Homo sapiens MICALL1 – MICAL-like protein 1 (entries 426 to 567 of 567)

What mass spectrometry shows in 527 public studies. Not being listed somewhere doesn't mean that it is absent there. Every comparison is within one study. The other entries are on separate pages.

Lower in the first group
- EBV infection (7 days) vs uninfected — primary B cells isolated from human peripheral blood and cultured — 1.5x (n=3)
- EBV infection (14 days) vs uninfected — primary B cells isolated from human peripheral blood and cultured — 1.7x (n=3)
- EBV infection (28 days) vs uninfected — primary B cells isolated from human peripheral blood and cultured — 1.6x (n=3)
- cortical organoids (BrainPhys medium) vs undifferentiated iPSCs — 10-week cortical organoids differentiated from human induced pluripotent stem cells vs human induced pluripotent stem cells (UCLiOO017-A-1 line) — 2.8x (n=3)
- Barrett's esophagus vs normal esophagus — esophageal biopsies from humans — 1.8x (n=5)
- 5 µM FRB44 vs untreated — patient-derived GNS166 glioma stem cells cultured as adherent neural stem cell cultures — 2.6x (n=4)
- 5 µM FRB56 vs untreated — patient-derived GNS166 glioma stem cells cultured as adherent neural stem cell cultures — 2.6x (n=4)
- HA-tagged Orf9b expression vs mock, in TOM70 knockdown cells — human HEK293 cells grown on galactose medium — quantified only in KD mock (n=4)
- MARCHF6 knockout vs non-targeting control — human HEK293T cells — 1.3x (n=3)
- day 7 of differentiation vs day 0 iPSCs — human Ff-I01 iPSCs differentiated into hepatocyte-like cells in 2D culture — 1.4x (n=3)
- differentiation day 3 (72 h) vs proliferating myoblasts (day -1) — immortalized human KM155C25 skeletal muscle satellite cells — 1.4x (n=3)
- differentiation day 4 (96 h) vs proliferating myoblasts (day -1) — immortalized human KM155C25 skeletal muscle satellite cells — 1.5x (n=3)
- lymphocyte-rich hepatocellular carcinoma vs adjacent normal tissue — formalin-fixed paraffin-embedded liver tissue from patients with hepatocellular carcinoma — 1.7x (n=13)
- LNCaP prostate cancer cells vs benign RWPE-1 cells, both in MEM — human LNCaP prostate cancer cells vs human RWPE-1 benign prostate epithelial cells — 2.2x (n=3)
- MDA-MB-231 triple-negative breast cancer cells vs non-tumorigenic MCF-10A cells — human MDA-MB-231 breast cancer cells vs human MCF-10A breast epithelial cells — 2.2x (n=9)
- PC3 prostate cancer cells vs benign RWPE-1 cells, both in MEM — human PC3 prostate cancer cells vs human RWPE-1 benign prostate epithelial cells — 2.4x (n=3)
- rosiglitazone vs DMSO (8 days) — in vitro differentiated human SGBS adipocytes — 1.7x (n=3)
- 10 µM TBBPA vs DMSO (8 days) — in vitro differentiated human SGBS adipocytes — 2.4x (n=4)
- 10 µM TBBPS vs DMSO (8 days) — in vitro differentiated human SGBS adipocytes — 1.8x (n=4)
- 10 µM TCBPA vs DMSO (8 days) — in vitro differentiated human SGBS adipocytes — 1.7x (n=4)
- 10 µM TCBPS vs DMSO (8 days) — in vitro differentiated human SGBS adipocytes — 1.5x (n=4)
- MZ1-resistant vs parental — human SUM159 breast cancer cells — 1.8x (n=4)

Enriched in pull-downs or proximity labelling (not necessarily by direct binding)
- FLAG-KBP1 pull-down vs empty vector — anti-FLAG pull-downs from human HCT116 cells — 5.9x (n=7)
- One-STrEP-LGP2 pull-down vs One-STrEP-Cherry pull-down — Strep-tag pull-downs from human HEK293 cells — quantified only in LGP2 bait (n=3)
- TwinStrep-AMPK alpha1 pull-down vs vector control pull-down — Strep affinity pull-downs from human HEK293T cells — 6.7x (n=3)
- TRMT112-BirA* pull-down vs BirA* alone — BioID streptavidin pull-downs from human HEK293T cells — 3x (n=5)
- TRMT112-BirA* pull-down vs eGFP-BirA* — BioID streptavidin pull-downs from human HEK293T cells — 2.7x (n=5)
- FLAG-KBP1 pull-down vs empty vector — anti-FLAG pull-downs from human HKE3 cells — 29x (n=7)

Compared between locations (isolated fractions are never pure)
- late vs early endosomes, infected without amphotericin B — Homo sapiens A549 cells — 1.8x lower (n=3)
- nucleus vs cytosol, resting cells — Homo sapiens CD4+ T cells — 3.6x lower (n=3)
- membrane/organelle fraction vs cytosol, resting cells — Homo sapiens CD4+ T cells — 2.3x lower (n=3)
- fibroblasts vs iPSCs — Homo sapiens — 1.9x higher (n=3)
- foreskin fibroblasts vs H9 embryonic stem cells — Homo sapiens — 1.6x higher (n=3)
- foreskin fibroblasts vs HS980 embryonic stem cells — Homo sapiens — 1.8x higher (n=3)
- hepatic stellate cells vs hepatocytes — Homo sapiens — quantified only in Stellate cells (n=3)
- HLE cells vs PH5CH hepatocytes — Homo sapiens — 1.7x higher (n=3)
- 100,000 g pellet vs 10,000 g pellet — extracellular vesicles from conditioned medium of human Jurkat cells — 2.1x higher (n=3)
- KURAMOCHI vs NIHOVCAR3 cells — Homo sapiens — 3.3x higher (n=6)
- KURAMOCHI vs CAOV3 cells — Homo sapiens — 1.5x higher (n=6)
- blood vessels vs alveoli — laser-microdissected formalin-fixed paraffin-embedded lung sections from people with idiopathic pulmonary fibrosis — 2.2x higher (n=3)
- nucleus vs cytosol — human neural stem cells — 1.9x lower (n=4)
- RKO cells vs iPSCs — Homo sapiens — 1.6x higher (n=3)

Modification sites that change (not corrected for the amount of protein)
- S273 phosphorylation (Q8N3F8): hypoxia and glucose deprivation vs normoxia and glucose-replete — human 5637 bladder cancer cells — 2.1x lower (n=3)
- S273 phosphorylation (Q8N3F8): vvDD-IL2 vaccinia virus infection vs mock — human PANC-1 pancreatic carcinoma cells — 1.6x lower (n=4)
- S273 phosphorylation (Q8N3F8): kinase-dead DYRK1A(K188R)-SFB vs wild-type DYRK1A-SFB overexpression — human RPE-1 retinal pigment epithelial cells — 2.8x higher (n=4)
- S295 phosphorylation (Q8N3F8): hypoxia and glucose deprivation vs normoxia and glucose-replete — human 5637 bladder cancer cells — 1.7x lower (n=3)
- S295 phosphorylation (Q8N3F8): glucagon vs vehicle — human hepatocellular carcinoma cells, phosphopeptide-enriched — 3.3x lower (n=4)
- S295 phosphorylation (Q8N3F8): USP7 inhibitor (2 h) vs untreated — human retinal pigment epithelial cells — 1.6x lower (n=3)
- S295 phosphorylation (Q8N3F8): USP7 inhibitor (4 h) vs untreated — human retinal pigment epithelial cells — 1.4x lower (n=2)
- S295 phosphorylation (Q8N3F8): okadaic acid vs untreated — human retinal pigment epithelial cells — 1.9x lower (n=3)
- S295 phosphorylation (Q8N3F8): DYRK1B-SFB overexpression (doxycycline, 36 h) vs DYRK1B control line — human RPE1 epithelial cells — 1.6x lower (n=2)
- S295 phosphorylation (Q8N3F8): SCF (30 min) vs untreated — human skin-derived mast cells cultured from skin — 2.7x higher (n=3)
- S295 phosphorylation (Q8N3F8): SCF (30 min) vs untreated — human skin-derived mast cells cultured from foreskin tissue — 2.7x higher (n=3)
- S295 phosphorylation (Q8N3F8): LB-100 (4 µM, 12 h) vs untreated — human SW-480 colorectal adenocarcinoma cells — 1.7x higher (n=4)
- S295 phosphorylation (Q8N3F8): hypoxia and glucose deprivation vs normoxia and glucose-replete — human T24 bladder cancer cells — 3.6x lower (n=3)
- S309 phosphorylation (Q8N3F8): 10% serum (10 min) vs untreated — human cardiac myocytes (HCM) in culture — 12x higher (n=4)
- S309 phosphorylation (Q8N3F8): 10% serum (10 min) vs untreated — human DLD-1 cells — 37x higher (n=4)
- S309 phosphorylation (Q8N3F8): 10% serum (10 min) vs untreated — human HaCaT cells — 33x higher (n=4)
- S309 phosphorylation (Q8N3F8): 10% serum (10 min) vs untreated — human HepG2 cells — 67x higher (n=4)
- S309 phosphorylation (Q8N3F8): 10% serum (10 min) vs untreated — human ML-1 cells — 110x higher (n=4)
- S309 phosphorylation (Q8N3F8): okadaic acid vs untreated — human retinal pigment epithelial cells — 2.1x higher (n=3)
- S309 phosphorylation (Q8N3F8): trametinib (1 µM, 2 h) vs DMSO — human WM239a melanoma cells stably expressing BRAF V600E — 5x lower (n=4)
- S391 phosphorylation (Q8N3F8): 10% serum (10 min) vs untreated — human cardiac myocytes (HCM) in culture — 3.2x lower (n=4)
- S391 phosphorylation (Q8N3F8): 10% serum (10 min) vs untreated — human HaCaT cells — 4.6x lower (n=4)
- S414 phosphorylation (Q8N3F8): hypoxia and glucose deprivation vs normoxia and glucose-replete — human 5637 bladder cancer cells — 3x lower (n=3)
- S414 phosphorylation (Q8N3F8): 30 min anti-IgM stimulation vs unstimulated, both with DMSO solvent — human BL-2 Burkitt lymphoma cells — 1.5x higher (n=2)
- S414 phosphorylation (Q8N3F8): 10% serum (10 min) vs untreated — human cardiac myocytes (HCM) in culture — 54x higher (n=4)
- S414 phosphorylation (Q8N3F8): 10% serum (10 min) vs untreated — human DLD-1 cells — 1.8x higher (n=4)
- S414 phosphorylation (Q8N3F8): DYRK1B-SFB overexpression (doxycycline, 36 h) vs DYRK1B control line — human RPE1 epithelial cells — 1.8x higher (n=2)
- S418 phosphorylation (Q8N3F8): cisplatin for 24 h vs untreated, V5 control cells — human OVCAR5 ovarian cancer cells — 2x higher (n=4)
- S418 phosphorylation (Q8N3F8): cisplatin for 24 h vs untreated, V5-CT45 cells — human OVCAR5 ovarian cancer cells — quantified only in CT45 cisplatin 24h (n=4)
- S447 phosphorylation (Q8N3F8): hypoxia and glucose deprivation vs normoxia and glucose-replete — human T24 bladder cancer cells — 2.7x lower (n=3)
- S470 phosphorylation (Q8N3F8): 10% serum (10 min) vs untreated — human MIA PaCa-2 cells — 130x higher (n=4)
- S471 phosphorylation (Q8N3F8): 10% serum (10 min) vs untreated — human HaCaT cells — 2.1x lower (n=4)
- S471 phosphorylation (Q8N3F8): 2 µM rosiglitazone vs solvent control — differentiated human SGBS adipocytes at day 12 — 20x higher (n=4)
- S484 phosphorylation (Q8N3F8): 10% serum (10 min) vs untreated — human cardiac myocytes (HCM) in culture — 50x lower (n=4)
- S484 phosphorylation (Q8N3F8): 10% serum (10 min) vs untreated — human DLD-1 cells — 3.8x lower (n=4)
- S484 phosphorylation (Q8N3F8): 10% serum (10 min) vs untreated — human HaCaT cells — 37x lower (n=4)
- S484 phosphorylation (Q8N3F8): 10% serum (10 min) vs untreated — human ML-1 cells — 11x lower (n=4)
- S484 phosphorylation (Q8N3F8): cisplatin for 24 h vs untreated, V5 control cells — human OVCAR5 ovarian cancer cells — 2.1x higher (n=4)
- S484 phosphorylation (Q8N3F8): cisplatin for 24 h vs untreated, V5-CT45 cells — human OVCAR5 ovarian cancer cells — 2.7x higher (n=4)
- S484 and/or S486 phosphorylation (Q8N3F8): orthochromatic stage vs polychromatophilic stage — FACS-sorted erythroid cells from in vitro differentiation of human CD34+ hematopoietic stem and progenitor cells — 3.5x lower (n=4)
- S484 and/or S486 phosphorylation (Q8N3F8): 14H SGK inhibitor vs DMSO, both with IGF1 — human HEK293 cells — 1.6x lower (n=3)
- S484 and/or S486 phosphorylation (Q8N3F8): SP600125 (10 µM, 48 h) vs DMSO — human U2OS cells — 1.5x lower (n=3)
- S486 phosphorylation (Q8N3F8): 10% serum (10 min) vs untreated — human cardiac myocytes (HCM) in culture — 3.8x lower (n=4)
- S486 phosphorylation (Q8N3F8): hydrocortisone (2.75 µM, 48 h) vs vehicle — human H1944 lung adenocarcinoma cells grown after hormone deprivation — 3.4x higher (n=3)
- S486 phosphorylation (Q8N3F8): 10% serum (10 min) vs untreated — human HaCaT cells — 3.7x lower (n=4)
- S486 phosphorylation (Q8N3F8): 10% serum (10 min) vs untreated — human ML-1 cells — 2.7x lower (n=4)
- S486 phosphorylation (Q8N3F8): cisplatin for 24 h vs untreated, V5 control cells — human OVCAR5 ovarian cancer cells — 2x higher (n=4)
- S486 phosphorylation (Q8N3F8): cisplatin for 24 h vs untreated, V5-CT45 cells — human OVCAR5 ovarian cancer cells — 2.7x higher (n=4)
- S563 phosphorylation (Q8N3F8): 10% serum (10 min) vs untreated — human HaCaT cells — 1.8x lower (n=4)
- S578 phosphorylation (Q8N3F8): SARS-CoV-2 infection (24 h) vs mock — human A549-ACE2 cells — 2x lower (n=3)
- S578 phosphorylation (Q8N3F8): CRP-XL (10 µg/ml, 5 min) vs resting — washed blood platelets from healthy adult volunteers — 1.5x lower (n=5)
- S578 phosphorylation (Q8N3F8): 10% serum (10 min) vs untreated — human cardiac myocytes (HCM) in culture — 1.9x lower (n=4)
- S578 phosphorylation (Q8N3F8): osimertinib-resistant AZR4 vs sensitive parental, both treated with 50 nM osimertinib for 1 h — human H1975 lung adenocarcinoma cells — 4.6x lower (n=3)
- S578 phosphorylation (Q8N3F8): 10% serum (10 min) vs untreated — human HaCaT cells — 3.3x lower (n=4)
- S578 phosphorylation (Q8N3F8): 10% serum (10 min) vs untreated — human ML-1 cells — 1.8x lower (n=4)
- S578 phosphorylation (Q8N3F8): USP7 inhibitor (2 h) vs untreated — human retinal pigment epithelial cells — 1.3x higher (n=3)
- S578 phosphorylation (Q8N3F8): USP7 inhibitor (4 h) vs untreated — human retinal pigment epithelial cells — 1.4x higher (n=2)
- S578 phosphorylation (Q8N3F8): 2 µM rosiglitazone vs solvent control — differentiated human SGBS adipocytes at day 12 — 2.4x higher (n=4)
- S578 phosphorylation (Q8N3F8): differentiated adipocytes (solvent) vs preadipocytes — differentiated human SGBS adipocytes at day 12 vs human SGBS preadipocytes — 1.7x lower (n=4)
- S578 phosphorylation (Q8N3F8): SCF (8 min) vs untreated — human skin-derived mast cells cultured from skin — 3.9x lower (n=3)
- S578 phosphorylation (Q8N3F8): SCF (30 min) vs untreated — human skin-derived mast cells cultured from skin — 2.7x lower (n=3)
- S578 phosphorylation (Q8N3F8): SCF (8 min) vs untreated — human skin-derived mast cells cultured from foreskin tissue — 3.9x lower (n=3)
- S578 phosphorylation (Q8N3F8): SCF (30 min) vs untreated — human skin-derived mast cells cultured from foreskin tissue — 2.7x lower (n=3)
- S588 phosphorylation (Q8N3F8): 30 min anti-IgM stimulation vs unstimulated, both with DMSO solvent — human BL-2 Burkitt lymphoma cells — 4.6x higher (n=2)
- S612 phosphorylation (Q8N3F8): 10% serum (10 min) vs untreated — human cardiac myocytes (HCM) in culture — 2.7x lower (n=4)
- S612 phosphorylation (Q8N3F8): 10% serum (10 min) vs untreated — human HaCaT cells — 1.9x lower (n=4)
- S612 phosphorylation (Q8N3F8): monkeypox virus infection (12 h) vs mock — human foreskin fibroblast HFF-1 cells — 1.6x lower (n=5)
- S612 phosphorylation (Q8N3F8): 10% serum (10 min) vs untreated — human ML-1 cells — 1.6x lower (n=4)
- S612 phosphorylation (Q8N3F8): cisplatin for 24 h vs untreated, V5-CT45 cells — human OVCAR5 ovarian cancer cells — 2.5x higher (n=4)
- S619 and/or S621 phosphorylation (Q8N3F8): 2 µM rosiglitazone vs solvent control — differentiated human SGBS adipocytes at day 12 — 5.2x higher (n=4)
- S619 and/or S621 phosphorylation (Q8N3F8): differentiated adipocytes (solvent) vs preadipocytes — differentiated human SGBS adipocytes at day 12 vs human SGBS preadipocytes — 2.8x lower (n=4)
- S640 phosphorylation (Q8N3F8): SARS-CoV-2 infection (24 h) vs mock — human A549-ACE2 cells — 1.9x lower (n=3)
- S640 phosphorylation (Q8N3F8): 30 min anti-IgM stimulation vs unstimulated, both with DMSO solvent — human BL-2 Burkitt lymphoma cells — 1.5x lower (n=2)
- S640 phosphorylation (Q8N3F8): CRP-XL (10 µg/ml, 5 min) vs resting — washed blood platelets from healthy adult volunteers — 1.4x lower (n=5)
- S640 phosphorylation (Q8N3F8): 10% serum (10 min) vs untreated — human cardiac myocytes (HCM) in culture — 4.9x lower (n=4)
- S640 phosphorylation (Q8N3F8): VEGFA (15 min) vs untreated — human coronary artery endothelial cells in culture — 3.8x lower (n=4)
- S640 phosphorylation (Q8N3F8): 10% serum (10 min) vs untreated — human HaCaT cells — 31x lower (n=4)
- S640 phosphorylation (Q8N3F8): vvDD-IL2 vaccinia virus infection vs mock — human PANC-1 pancreatic carcinoma cells — 1.5x lower (n=4)
- S640 phosphorylation (Q8N3F8): 4 days vs 0 min of differentiation — human pluripotent stem cells differentiating into cerebral organoids — 1.4x higher (n=4)
- S640 phosphorylation (Q8N3F8): 8 days vs 0 min of differentiation — human pluripotent stem cells differentiating into cerebral organoids — 1.6x higher (n=4)
- S640 phosphorylation (Q8N3F8): MRTX1257 (72 h) vs DMSO — human SW837 colorectal cancer cells — 1.5x higher (n=4)
- S640 and/or S644 phosphorylation (Q8N3F8): calcium ionophore-derived EVs (30 min) vs PBS — human HMEC-1 microvascular endothelial cells — 1.5x lower (n=3)
- S644 phosphorylation (Q8N3F8): SARS-CoV-2 infection (24 h) vs mock — human A549-ACE2 cells — 1.7x lower (n=3)
- S644 phosphorylation (Q8N3F8): 30 min anti-IgM stimulation vs unstimulated, both with DMSO solvent — human BL-2 Burkitt lymphoma cells — 2.1x lower (n=2)
- S644 phosphorylation (Q8N3F8): 10% serum (10 min) vs untreated — human HaCaT cells — 33x lower (n=4)
- S644 phosphorylation (Q8N3F8): 14H SGK inhibitor vs DMSO, both with IGF1 — human HEK293 cells — 2x lower (n=3)
- S644 phosphorylation (Q8N3F8): vvDD-IL2 vaccinia virus infection vs mock — human PANC-1 pancreatic carcinoma cells — 1.5x lower (n=4)
- S740 phosphorylation (Q8N3F8): USP7 inhibitor (2 h) vs untreated — human retinal pigment epithelial cells — 2.6x higher (n=3)
- S740 phosphorylation (Q8N3F8): USP7 inhibitor (4 h) vs untreated — human retinal pigment epithelial cells — 3x higher (n=2)
- S740 phosphorylation (Q8N3F8): okadaic acid vs untreated — human retinal pigment epithelial cells — 2.4x higher (n=3)
- T416 phosphorylation (Q8N3F8): 10% serum (10 min) vs untreated — human HaCaT cells — 50x higher (n=4)
- T416 phosphorylation (Q8N3F8): cisplatin for 24 h vs untreated, V5 control cells — human OVCAR5 ovarian cancer cells — quantified only in V5 untreated (n=4)
- T467 phosphorylation (Q8N3F8): 10% serum (10 min) vs untreated — human cardiac myocytes (HCM) in culture — 220x lower (n=4)
- T467 phosphorylation (Q8N3F8): 10% serum (10 min) vs untreated — human HaCaT cells — 12x lower (n=4)
- T467 phosphorylation (Q8N3F8): cardiac progenitor cell EVs (30 min) vs PBS — human HMEC-1 microvascular endothelial cells — 1.8x lower (n=3)
- T467 phosphorylation (Q8N3F8): calcium ionophore-derived EVs (30 min) vs PBS — human HMEC-1 microvascular endothelial cells — 2.2x lower (n=3)
- T467 phosphorylation (Q8N3F8): 10% serum (10 min) vs untreated — human ML-1 cells — 5.4x lower (n=4)
- T467 phosphorylation (Q8N3F8): okadaic acid vs untreated — human retinal pigment epithelial cells — 1.7x higher (n=3)
- T467 phosphorylation (Q8N3F8): 2 µM rosiglitazone vs solvent control — differentiated human SGBS adipocytes at day 12 — 16x higher (n=4)
- T547 phosphorylation (Q8N3F8): 10% serum (10 min) vs untreated — human ML-1 cells — 64x lower (n=4)